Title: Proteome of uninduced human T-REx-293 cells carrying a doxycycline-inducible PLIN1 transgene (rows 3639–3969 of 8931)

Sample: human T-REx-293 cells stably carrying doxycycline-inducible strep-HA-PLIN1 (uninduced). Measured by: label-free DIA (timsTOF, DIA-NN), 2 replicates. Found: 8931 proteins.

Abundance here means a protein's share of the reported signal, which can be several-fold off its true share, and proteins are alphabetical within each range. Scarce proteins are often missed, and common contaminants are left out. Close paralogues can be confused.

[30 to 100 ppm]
- ABAT
- ABCA3
- ABT1
- ACAD11
- ACSF3
- ADPGK
- AGPAT3
- AIDA
- AKR1B10
- ALKBH2
- ANAPC7
- ANLN
- AP3S2
- APH1A
- APOL2
- ARHGEF1
- ARHGEF10
- ARHGEF5
- ARID1A
- ARIH2
- ARL15
- ARMC6
- ASAH1
- ASB6
- ASF1B
- ASPSCR1
- ATG4B
- ATG9A
- ATP11C
- ATP4A
- B3GAT3
- BAG1
- BCAP29
- BCL10
- BET1
- BMI1
- BRD1
- BUB1B
- BUD23
- C1orf52
- C2orf49
- C5orf22
- CA8
- CAMK1
- CAPN7
- CBX8
- CCNK
- CCZ1B/CCZ1
- CDC20
- CDC25C
- CDC34
- CEP131
- CEP43
- CFAP298
- CLASP2
- CNOT11
- CNOT8
- CNPY3
- COLEC12
- COMT
- CRCP
- CRELD2
- CTU2
- CUL5
- CWC25
- DCDC2
- DCLK1
- DCP1A
- DCPS
- DCTD
- DDB2
- DHRS7
- DHTKD1
- DHX57
- DICER1
- DLGAP5
- DMXL1
- DNAJB12
- DOCK7
- DPH5
- ECSIT
- EHBP1L1
- ELAVL2
- ELMO2
- ENPP1
- ENPP4
- EPG5
- EPHB2
- EPS8
- ERCC2
- ERI3
- ERMP1
- ERO1B
- EXOC5
- EZH2
- FAH
- FAHD2A
- FAM114A2
- FAM120B
- FAM169A
- FAM20B
- FAM234B
- FAM8A1
- FBXO17
- FHL3
- FIG4
- FOXK1
- GABPA
- GALNT5
- GATB
- GCAT
- GDAP2
- GFUS
- GGCX
- GINS2
- GIT1
- GOLGA5
- GOSR2
- GPALPP1
- GPR89A/GPR89B
- GTPBP3
- HAUS6
- HCCS
- HERC2
- HMBS
- HMCES
- HMG20A
- HMMR
- HPSE
- HSD17B11
- HTATIP2
- HTRA2
- ILK
- ITCH
- ITGA2
- JADE1
- JMJD6
- KAT8
- KDM2B
- KDM4B
- KIAA1143
- KIF14
- KIF20A
- KLHL15
- KMT5A
- KNSTRN
- KNTC1
- L3MBTL3
- LANCL2
- LMCD1
- LPGAT1
- LRRIQ1
- LYPLAL1
- LZIC
- LZTFL1
- MAEA
- MAP3K20
- MAP4K5
- MCRIP1
- MCRIP2
- MCU
- METTL1
- METTL13
- MFF
- MFSD10
- MRPS12
- MSTO1
- MT-ND1
- MTHFS
- MTMR1
- MTR
- NAA35
- NAA40
- NAGK
- NCDN
- NDC80
- NEFL
- NELFCD
- NOMO2
- NR2F1/NR2F2
- NSMCE4A
- NT5DC3
- NUDCD1
- NUDT16
- OBSL1
- OPA3
- OTUD6B
- PALM
- PALM3
- PCDH7
- PCNT
- PCYT1A
- PDE6D
- PDF
- PHF8
- PIGT
- PIK3CG
- PINX1
- PIP4K2B
- PLPP3
- PLPP6
- PNPO
- POGLUT2
- POLA2
- POLE
- POLR1F
- POM121C/POM121
- POP4
- PPM1F
- PPP1R14C
- PPP1R9B
- PPP2R5E
- PPP4R1
- PPP6R1
- PRKACB
- PRKCA
- PRKG1
- PSAP
- PSME3IP1
- PTCD1
- PTGR3
- PTK2
- PUS3
- QTRT2
- RABGGTA
- RAD51C
- RALB
- RAP2B
- RARS2
- RBM15B
- RBM33
- RBM45
- RBM7
- RING1
- RIOX1
- RMND1
- ROBO1
- RPS6KA5
- RRP36
- RSF1
- RUFY1
- S100A11
- SACS
- SCYL1
- SDHAF3
- SDR39U1
- SDSL
- SEC11C
- SELENON
- SELENOT
- SESN2
- SESTD1
- SETD1A
- SETX
- SH3BGRL
- SHOC2
- SHPK
- SIRT5
- SKA2
- SLC19A1
- SLC27A3
- SLC33A1
- SLC44A1
- SLC4A2
- SLC5A6
- SLFN13/SLFN11
- SLMAP
- SMARCAD1
- SNX18
- SNX8
- SORT1
- SPAG5
- SPDL1
- SPECC1
- SPG21
- SQOR
- STARD3NL
- STRN
- STX3
- STX5
- SVIL
- TAF7
- TBC1D4
- TIMM22
- TIMM29
- TIPIN
- TKFC
- TMEM126A
- TMEM245
- TMEM50A
- TNRC6A
- TRAPPC4
- TRIM24
- TRMT11
- TSSC4
- TTC7A
- TTC9C
- TTF2
- TUBA1A
- TUT4
- TWSG1
- UACA
- UBE2R2
- UBIAD1
- UBQLN1
- UBR2
- UBR5
- UBXN6
- USP16
- USP48
- UTP11
- VIRMA
- VPS13A
- VPS16
- VPS18
- VPS26B
- VPS37B
- VPS4B
- VPS51
- WARS2
- WDR4
- WDR76
- WRAP73
- YY2/YY1
- ZC3H11B/ZC3H11A
- ZCCHC8
- ZMYM3
- ZNF280C
- ZNF717
- ZNF830
- ZWINT